**OJ2056_H01.22-1 – 60S ribosomal protein L31 in Oryza sativa**

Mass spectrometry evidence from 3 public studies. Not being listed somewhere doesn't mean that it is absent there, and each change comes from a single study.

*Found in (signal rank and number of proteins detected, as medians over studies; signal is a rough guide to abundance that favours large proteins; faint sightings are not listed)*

- cultured cells; no. 380 of 1900 (1 study)
- leaf; no. 3400 of 7500 (1 study)

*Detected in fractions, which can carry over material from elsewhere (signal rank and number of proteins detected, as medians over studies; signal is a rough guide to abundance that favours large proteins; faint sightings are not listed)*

- leaf, plasma membrane; no. 580 of 2000 (1 study)